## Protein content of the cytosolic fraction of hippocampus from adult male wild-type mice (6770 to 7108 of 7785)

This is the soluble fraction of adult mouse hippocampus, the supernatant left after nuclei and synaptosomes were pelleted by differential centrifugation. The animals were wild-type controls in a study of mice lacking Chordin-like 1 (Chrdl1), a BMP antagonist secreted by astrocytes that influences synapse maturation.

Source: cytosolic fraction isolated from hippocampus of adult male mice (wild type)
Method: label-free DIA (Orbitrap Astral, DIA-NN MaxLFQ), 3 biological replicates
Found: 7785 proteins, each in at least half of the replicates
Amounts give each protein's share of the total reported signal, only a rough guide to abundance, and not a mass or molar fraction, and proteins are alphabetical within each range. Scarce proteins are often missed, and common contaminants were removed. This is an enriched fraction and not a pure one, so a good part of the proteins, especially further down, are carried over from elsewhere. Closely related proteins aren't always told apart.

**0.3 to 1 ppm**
gene	usual_location
Abca8b	cell membrane and basolateral cell membrane
Abcg1	endoplasmic reticulum and Golgi
Abcg4	cell membrane and cytoplasmic vesicle membrane
Adam15	endomembrane system and cell junction
Ag2	cytoplasm
Ahnak2	
Akap17a	
Amigo2	cell membrane and nucleus
Ano6	cell membrane
Apaf1	cytoplasm
Apbb3	cytoplasm and nucleus
Arel1	
Arhgap17	membrane and cytoplasm
Arl6ip4	nucleus and nucleolus
Atxn1l	nucleus and cell projection
Bmp2k	nucleus
Brf1	nucleus
Btbd2	
C8b	secreted and target cell membrane
Ca3	cytoplasm
Ca5b	mitochondrion
Cachd1	membrane
Cacna1i	
Calhm5	membrane
Capn10	
Carnmt1	cytoplasm and cytosol
Cbr2	mitochondrion
Cbx6	nucleus and chromosome
Ccnl1	nucleus and nucleoplasm
Cdc40	nucleus
Cdh4	cell membrane
Cdk13	nucleus
Chpf2	
Chrm4	cell membrane and postsynaptic cell membrane
Chrna4	synaptic cell membrane and cell membrane
Chuk	cytoplasm and nucleus
Ciao2a	cytoplasm
Cluap1	cell projection and cilium
Cmtm6	cell membrane and early endosome membrane
Coch	secreted and extracellular space
Coil	nucleus and cajal body
Coq8b	mitochondrion and cytoplasm
Cpeb1	cytoplasm and synapse
Cpn2	secreted
Crnkl1	nucleus
Crp	secreted
Ctsh	lysosome
Cttnbp2nl	cell projection and lamellipodium
Cyb561	cytoplasmic vesicle and secretory vesicle
Cybrd1	cell membrane and apical cell membrane
Dctpp1	cytoplasm and cytosol
Ddx39a	nucleus and cytoplasm
Ddx50	nucleus and nucleolus
Dido1	cytoplasm and nucleus
Dlc1	cytoplasm and cell junction
Dnajc18	endoplasmic reticulum
Dnmbp	cytoplasm and Golgi
Dock8	cytoplasm and cell membrane
Dok4	
Dok7	cell membrane and synapse
Dpagt1	endoplasmic reticulum
Dpf2	nucleus and cytoplasm
Dpf3	nucleus
Dpp4	secreted and cell membrane
Drosha	nucleus and nucleolus
Dus1l	cytoplasm and nucleus
Dusp15	cell membrane
Dxo	nucleus
Ece1	cell membrane
Ecm1	secreted and extracellular space
Edem3	endoplasmic reticulum
Eif2d	cytoplasm
Elk1	nucleus
Elovl1	endoplasmic reticulum
Emc6	endoplasmic reticulum
Eml5	cytoplasm and cytoskeleton
Ep400	nucleus
Epb41l5	cytoplasm and cell junction
Epm2a	cytoplasm and endoplasmic reticulum
Eps8l1	cytoplasm
Ercc3	nucleus
Ero1b	endoplasmic reticulum
Esf1	nucleus and nucleolus
Extl3	endoplasmic reticulum and Golgi
Fam193b	cytoplasm and nucleus
Fat4	membrane
Fbh1	nucleus and chromosome
Fbxl3	nucleus and cytoplasm
Fbxo27	
Fbxw17	
Fgd2	cytoplasm and nucleus
Fip1l1	nucleus
Fitm2	endoplasmic reticulum
Flnc	cytoplasm and membrane
Foxg1	nucleus
Frmd6	cytoplasm and cell membrane
Ftsj1	cytoplasm and nucleus
Fzr1	
Gmeb1	nucleus and cytoplasm
Gmeb2	nucleus and cytoplasm
Gpbp1	nucleus
Gpx7	secreted
Gtf2h3	nucleus
Gtf3c2	nucleus
Gtf3c5	nucleus
H2-K1	
Hax1	mitochondrion and endoplasmic reticulum
HBA1	
Hddc3	
Heatr5a	
Hebp2	cytoplasm and mitochondrion
Heph	basolateral cell membrane
Hk3	
Hmgb2	nucleus and chromosome
Hpgds	cytoplasm
Ighmbp2	nucleus and cytoplasm
Il16	secreted and cytoplasm
Il33	nucleus and chromosome
Il34	secreted
Ints14	nucleus
Ints4	nucleus and cytoplasm
Islr	secreted
Isoc2b	cytoplasm and nucleus
Katnip	cytoplasm and cytoskeleton
Kcnk2	cell membrane and cell projection
Kctd5	cytoplasm and cytosol
Kif1c	cytoplasm and cytoskeleton
Klhdc3	cytoplasm
Klhdc4	
Klhdc9	
Klhl29	
Klhl36	
L3hypdh	
Ldhd	mitochondrion
Ldlr	cell membrane and membrane
Lgi4	secreted
Lig3	nucleus
Lingo3	membrane
Lipt1	mitochondrion
Lipt2	mitochondrion
Lmln	cytoplasm and lipid droplet
Lmnb2	nucleus
Lpcat2	endoplasmic reticulum and Golgi
Lrch1	cytoplasm
Lyrm7	mitochondrion
Maf1	nucleus and cytoplasm
Marchf6	endoplasmic reticulum
Mast2	membrane and cytoplasm
Mdn1	
Mettl9	endoplasmic reticulum and mitochondrion
Mex3d	cytoplasm and nucleus
Mfsd1	lysosome
Mfsd10	nucleus and cell membrane
Mindy4	
Mospd1	endoplasmic reticulum and Golgi
Mrc1	endosome membrane and cell membrane
Mrpl14	mitochondrion
Mrps24	mitochondrion
Mtss1	cytoplasm and cytoskeleton
Mycbp	cytoplasm and nucleus
Myo7a	cytoplasm and cell cortex
Nap1l3	nucleus and cytoplasm
Nat9	
Nbeal1	
Nckap5l	cytoplasm and cytoskeleton
Nek3	cytoplasm and cell projection
Neto2	cell membrane
Neu3	cell membrane and membrane
Nicn1	nucleus
Nkain4	cell membrane
Nle1	nucleus and nucleolus
Nopchap1	nucleus
Notch2	cell membrane and nucleus
Nphp4	cytoplasm and cytoskeleton
Npy1r	cell membrane
Npy2r	cell membrane
Nrsn1	membrane and cell projection
Nubp1	cytoplasm and nucleus
Nudt8	mitochondrion
Nup58	nucleus and nuclear pore complex
Nwd1	cytoplasm and cytosol
Olfm3	secreted and synapse
Ormdl3	endoplasmic reticulum
Pafah2	cytoplasm and membrane
Pak4	cytoplasm
Pcp4l1	
Pex26	peroxisome
Phf23	nucleus and cytoplasm
Pklr	
Plat	secreted and extracellular space
Pld4	endoplasmic reticulum and Golgi
Pnma2	nucleus and nucleolus
Pnpla7	endoplasmic reticulum and lipid droplet
Pon1	secreted and extracellular space
Ppil2	nucleus
Ppm1k	mitochondrion
Ppp1r10	nucleus and chromosome
Ppp1r3e	
Ppt2	lysosome
Prcc	
Prorsd1	
Prpf18	nucleus
Prpf38a	nucleus
Psmb9	
Pus10	nucleus and cytoplasm
Qsox2	membrane
Rad21	nucleus and chromosome
Radil	
Ralgps2	cytoplasm and cell membrane
Ramac	nucleus
Rapgef3	cytoplasm and membrane
Raver2	nucleus and cytoplasm
Rbfox2	nucleus and cytoplasm
Rbks	cytoplasm and nucleus
Rbm12b2	
Rbm4b	nucleus and nucleolus
Rcsd1	
Rdh5	endoplasmic reticulum
Recql	nucleus
Rftn1	cell membrane and cytoplasm
Rhpn2	cytoplasm and perinuclear region
Rnaseh2a	nucleus
Rnaset2a/Rnaset2b	secreted and lysosome
Rnf10	cytoplasm and nucleus
Rnf115	cytoplasm and cytoplasmic vesicle
Rnf150	membrane
Rnf187	cytoplasm and nucleus
Rnf213	cytoplasm and cytosol
Rnf41	
Rpp25	nucleus and nucleolus
Rpp25l	nucleus
Rpp38	nucleus and nucleolus
Rpp40	nucleus and nucleolus
Rpusd1	
Rrn3	nucleus and nucleolus
Rtf2	chromosome
Rxrb	nucleus and cytoplasm
Samd12	
Samd8	endoplasmic reticulum
Sc5d	endoplasmic reticulum
Scap	endoplasmic reticulum and Golgi
Sema4f	cell membrane and postsynaptic density
Serpinb1b	cytoplasm
Setd1b	nucleus and chromosome
Sfrp1	secreted
Sfswap	nucleus
Sh3pxd2b	cytoplasm and cell projection
Shc2	
Sidt2	lysosome and cell membrane
Sin3b	nucleus
Slc22a4	apical cell membrane and mitochondrion
Slc22a6	basolateral cell membrane and basal cell membrane
Slc26a6	cell membrane and apical cell membrane
Slc29a4	cell membrane and apical cell membrane
Slc2a6	lysosome
Slc30a4	endosome membrane and late endosome membrane
Slc31a1	cell membrane and early endosome membrane
Slc35b2	Golgi
Slc38a7	lysosome and cell projection
Slc39a14	cell membrane and apical cell membrane
Slc5a5	cell membrane and cytoplasm
Slc5a6	cell membrane and apical cell membrane
Slc7a1	cell membrane
Slit3	secreted
Smyd2	cytoplasm and cytosol
Smyd4	nucleus and cytoplasm
Snn	mitochondrion
Snrnp27	nucleus
Snx29	
Sowahb	
Sox8	nucleus
Sparc	secreted and extracellular space
Spock3	secreted and extracellular space
Ssx2ip	cell junction and adherens junction
Stard4	
Sumf2	endoplasmic reticulum
Susd5	
Syndig1	cell membrane and early endosome membrane
Synm	cytoplasm and cytoskeleton
Tada1	nucleus
Taf6l	nucleus
Tbc1d30	cell membrane
Tbc1d32	cytoplasm and cell projection
Tbkbp1	
Tent4b	nucleus and nucleolus
Terf2	nucleus and chromosome
Thoc6	nucleus
Thumpd2	nucleus
Tlcd3b	Golgi and endoplasmic reticulum
Tlk1	nucleus
Tm7sf2	endoplasmic reticulum and microsome membrane
Tmem161b	cell membrane
Tmem165	Golgi
Tmem168	nucleus
Tmem205	membrane
Tmem229a	membrane
Tmem259	endoplasmic reticulum
Tmem260	endoplasmic reticulum
Tmem263	membrane
Tmem38b	endoplasmic reticulum
Tmem88b	
Tnfaip3	cytoplasm and nucleus
Tnip1	cytoplasm and nucleus
Tnxb	
Tor1aip1	nucleus
Tpgs2	cytoplasm and cytoskeleton
Tpm2	cytoplasm and cytoskeleton
Tradd	nucleus and cytoplasm
Traf7	cytoplasmic vesicle and cytoplasm
Trafd1	
Trak1	cytoplasm and nucleus
Trim12c	
Trip10	cytoplasm and cytoskeleton
Trmt11	cytoplasm
Tspan15	cell membrane and late endosome membrane
Tti1	cytoplasm
Tti2	
Tulp3	nucleus and cell membrane
Uba7	cytoplasm and nucleus
Unc5d	cell membrane
Unkl	cytoplasm and nucleus
Usp40	
Usp45	photoreceptor inner segment and cytoplasm
Usp6nl	Golgi and cytoplasmic vesicle
Vxn	cell membrane and nucleus
Was	cytoplasm and cytoskeleton
Wls	Golgi and cytoplasmic vesicle membrane
Ybx3	cytoplasm and nucleus
Yipf1	Golgi and late endosome membrane
Zbtb20	nucleus
Zbtb21	
Zc3h14	nucleus
Zcchc17	nucleus and nucleolus
Zdhhc2	postsynaptic density and postsynaptic recycling endosome membrane
Zfp358	
Zmiz1	nucleus and nucleoplasm
Znf24	nucleus
Znf277	nucleus and cytoplasm
Znf281	nucleus